Acylcarnitines and phospholipids in a pooled human reference urine measured by a targeted flow-injection kit

A large batch of pooled human urine, prepared as a shared reference material for an environmental health research network, was aliquoted and analysed with a commercial targeted kit that quantifies acylcarnitines, phosphatidylcholines, lysophosphatidylcholines and sphingomyelins by flow-injection tandem mass spectrometry. Acylcarnitines are fatty acids esterified to carnitine; the short, water-soluble ones pass into urine, while membrane phospholipids are scarce in healthy urine. Repeated preparations of one reference aliquot were measured, so the results describe the material itself and not differences between people.

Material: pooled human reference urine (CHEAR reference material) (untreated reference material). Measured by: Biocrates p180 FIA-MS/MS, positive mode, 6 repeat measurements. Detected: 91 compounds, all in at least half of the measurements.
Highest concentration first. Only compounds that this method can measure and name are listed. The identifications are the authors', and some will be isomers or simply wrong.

- CAR 2:0
- CAR 4:0
- CAR 5:0
- CAR 9:0
- CAR 10:1
- CAR 3:0
- CAR 5:1
- CAR 10:2
- CAR 5:0;OH or CAR 4:0;DC;Me
- CAR 8:0
- CAR 5:0;DC or CAR 6:0;OH
- CAR 5:0;DC;Me
- CAR 6:0 or CAR 4:1;DC
- CAR 5:1;DC
- CAR 10:0
- CAR 7:0;DC
- CAR 4:1
- SM 34:0;O2
- CAR 3:0;O2 or CAR 4:0;O
- PC 34:1
- PC 34:2
- CAR 12:1
- CAR 12:0
- PC 36:2
- CAR 6:1
- LPC 18:0
- LPC 16:0
- PC 40:1
- SM 42:0;O2
- PC 36:4
- PC 36:0
- PC 36:3
- SM 42:1;O2
- PC 38:4
- CAR 3:0;OH
- PC 36:1
- CAR 12:0;DC
- CAR 16:0
- CAR 14:0
- LPC 18:1
- PC 32:0
- PC O-30:0
- LPC 20:3
- PC 30:0
- PC O-36:0
- PC 42:6
- LPC 18:2
- PC 38:5
- CAR 14:1;OH
- PC 42:2
- CAR 16:1
- LPC 16:1
- CAR 16:0;OH
- CAR 14:2;OH
- PC 38:6
- CAR 14:1
- PC O-34:1
- PC O-44:4
- PC O-38:0
- SM 36:0;O2
- PC O-36:1
- PC O-36:2
- LPC 24:0
- PC O-42:1
- CAR 3:1
- LPC 28:1
- CAR 16:2;OH
- LPC 20:4
- PC O-36:4
- SM 34:1;O2
- PC O-44:5
- LPC 26:0
- LPC 26:1
- CAR 16:2
- CAR 18:1;OH
- PC O-40:4
- CAR 18:2
- PC 36:5
- PC 42:0
- CAR 16:1;OH
- CAR 18:1
- PC 38:0
- PC O-38:5
- CAR 18:0
- PC O-44:3
- PC O-32:2
- PC O-40:6
- PC O-36:5
- PC O-44:6
- PC O-34:0
- PC 42:1

Acetylcarnitine (CAR 2:0) stands out well above everything else, followed by butyryl- and valeryl-carnitine, which fits the kidney's excretion of short-chain acylcarnitines. Long-chain acylcarnitines such as CAR 16:0 and CAR 18:1 sit far lower, as expected since they are mostly reabsorbed or bound in plasma. Phospholipid signals in urine are small and many lie near the kit's detection limits, so their relative order is less reliable than that of the carnitines.